Title: RPS8, 40S ribosomal protein S8 in Chlamydomonas reinhardtii

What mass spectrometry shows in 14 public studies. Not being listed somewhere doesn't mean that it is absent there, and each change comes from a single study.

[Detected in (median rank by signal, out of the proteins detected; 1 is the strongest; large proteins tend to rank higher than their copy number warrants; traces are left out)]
cultured cells; #160 of 1900 (12 studies, middle half 100 to 300)

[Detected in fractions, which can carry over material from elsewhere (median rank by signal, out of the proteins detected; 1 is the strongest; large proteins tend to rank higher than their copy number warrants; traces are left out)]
cultured cells, extracellular vesicles; #310 of 1400 (1 study)
cultured cells, thylakoids; #420 of 2200 (1 study)